# Dynein axonemal heavy chain 7 (CHLRE_05g244250v5) in Chlamydomonas reinhardtii

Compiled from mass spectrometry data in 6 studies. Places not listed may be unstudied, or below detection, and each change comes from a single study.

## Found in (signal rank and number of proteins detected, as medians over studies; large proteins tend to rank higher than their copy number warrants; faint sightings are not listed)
• cultured cells | rank 2500 of 6200 (4 studies, 1600 to 4000)

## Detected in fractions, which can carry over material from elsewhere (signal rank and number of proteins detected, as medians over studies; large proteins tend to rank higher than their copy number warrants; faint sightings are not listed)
• cultured cells, cilia | rank 13 of 820 (1 study)
• cilia | rank 120 of 1100 (1 study)